## HSP70-2 (Heat shock 70 kDa protein 2) in Arabidopsis thaliana

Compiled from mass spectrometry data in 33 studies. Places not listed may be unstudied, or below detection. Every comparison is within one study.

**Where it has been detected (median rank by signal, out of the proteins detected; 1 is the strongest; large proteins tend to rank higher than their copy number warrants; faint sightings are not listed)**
• seedling (Arabidopsis thaliana with Actinacidiphila cocklensis)  rank 94 of 2400 (1 study)
• seedling (Arabidopsis thaliana with Actinacidiphila bryophytorum)  rank 110 of 2400 (1 study)
• embryo  rank 270 of 1900 (1 study)
• seed  rank 970 of 7800 (1 study)
• mature pollen  rank 760 of 3700 (1 study)
• seedling  rank 1000 of 4700 (7 studies, 64 to 1700)
• leaf epidermis (Arabidopsis thaliana with Fusarium graminearum)  rank 1400 of 3600 (1 study)
• root  rank 1900 of 6600 (5 studies, 1000 to 2400)
• leaf  rank 1500 of 3500 (4 studies, 1200 to 2200)
• leaf epidermis  rank 1700 of 3700 (1 study)
• shoot  rank 1800 of 4100 (2 studies, 1700 to 1900)
• rosette  rank 2000 of 4600 (2 studies, 1100 to 2900)
• whole plant  rank 2300 of 4900 (3 studies, 2000 to 5900)

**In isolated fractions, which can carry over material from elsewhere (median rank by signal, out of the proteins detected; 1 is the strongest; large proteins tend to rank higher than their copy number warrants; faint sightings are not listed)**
• cultured cells, clathrin-coated vesicles  rank 220 of 3400 (1 study)
• seed, polysomes  rank 1200 of 6400 (1 study)
• inflorescence, nuclei-enriched extract  rank 880 of 3200 (1 study)
• cell suspension culture, soluble fraction  rank 1400 of 6000 (1 study)
• seed, monosomes  rank 1900 of 6300 (1 study)

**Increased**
• G. diazotrophicus PAL5 volatiles (21 days) vs no volatiles, in roots of Arabidopsis thaliana seedlings: quantified only in bacterial volatiles (n=3)
• rve4/6/8 mutant vs wild type, both at ZT12, in rosettes of Arabidopsis thaliana plants: 2.1x (n=4)
• nitrogen starvation vs control with nitrogen, in atg5 knockout, in Arabidopsis thaliana plants: 1.8x (n=4)
• nitrogen starvation vs control with nitrogen, in atg7 knockout, in Arabidopsis thaliana plants: 2.3x (n=4)
• nitrogen starvation vs control with nitrogen, in atg8 nine-gene mutant, in Arabidopsis thaliana plants: 1.9x (n=4)

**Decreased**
• imbibed (48 h) vs after-ripened seeds, monosomal fraction, in seeds of Arabidopsis thaliana accession Cvi-0: 1.8x (n=3)

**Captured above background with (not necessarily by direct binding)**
• YFP-RH3 pull-down vs untransformed control, Pst DC3000 hrcC- inoculated, in anti-GFP pull-downs from leaves of adult Arabidopsis thaliana plants inoculated with Pseudomonas syringae pv. tomato DC3000 hrcC-: 3.2x (n=3)
• BIN2-YFP-TurboID vs YFP-YFP-TurboID proximity labeling, in transgenic Arabidopsis thaliana seedlings expressing TurboID fusions, grown 16 days on 14N or 15N medium: 2.3x (n=2)
• 3HA-FBW2 pull-down vs Col-0 control, in anti-HA immunoprecipitates from Arabidopsis thaliana seedlings: 4.3x (n=4)
• 3HA-FBW2 pull-down in ago1-27 mutant vs Col-0 control, in anti-HA immunoprecipitates from Arabidopsis thaliana seedlings: 5.6x (n=4)